Danio rerio twf1a (Twinfilin actin-binding protein 1a) [A0A2R8QQI1]

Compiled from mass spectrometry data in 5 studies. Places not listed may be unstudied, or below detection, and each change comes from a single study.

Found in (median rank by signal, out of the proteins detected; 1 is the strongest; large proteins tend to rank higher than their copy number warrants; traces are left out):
- PAC2 cells; no. 2500 of 6400 (1 study)
- sperm; no. 2200 of 4700 (1 study)
- larval trunk; no. 2600 of 5700 (1 study)
- larva; no. 3000 of 6000 (1 study)
- atrium; no. 3300 of 5300 (1 study)
- ventricle; no. 3300 of 5000 (1 study)